== ENSRNOG00000069456 – phosphopyruvate hydratase, Rattus norvegicus ==

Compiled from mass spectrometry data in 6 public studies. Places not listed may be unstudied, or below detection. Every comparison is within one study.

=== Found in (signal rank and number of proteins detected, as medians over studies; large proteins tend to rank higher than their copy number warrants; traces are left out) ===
• bone marrow mesenchymal stromal cells — #960 of 7300 (1 study)
• frontal cortex — #1900 of 4800 (1 study)
• heart left ventricle — #1700 of 3300 (1 study)
• kidney — #2700 of 5100 (1 study)
• neurointermediate lobe of pituitary — #3900 of 7000 (1 study)
• NR8383 cells — #3800 of 6000 (1 study)

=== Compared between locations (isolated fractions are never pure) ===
• lung vs kidney, in Rattus norvegicus: 2.4-fold lower (n=4)
• testis vs kidney, in Rattus norvegicus: 3.3-fold lower (n=4)